Title: 5564231 (Microtubule binding protein) in Aedes aegypti [A0A6I8T9Z0]

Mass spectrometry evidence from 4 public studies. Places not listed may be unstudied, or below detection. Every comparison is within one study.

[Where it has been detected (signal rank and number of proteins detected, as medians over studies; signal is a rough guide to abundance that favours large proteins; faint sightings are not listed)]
- Aag-2 cells [#380 of 1400 (1 study)]
- Aag-2 cells (Aedes aegypti with Chikungunya virus) [#390 of 1300 (1 study)]
- midgut [#650 of 2900 (1 study)]
- larva [#400 of 860 (1 study)]
- testis (Aedes aegypti with Wolbachia pipientis) [#780 of 2400 (1 study)]

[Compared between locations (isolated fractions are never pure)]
- Aedes aegypti; early embryo vs testis: 9.9× lower (n=3)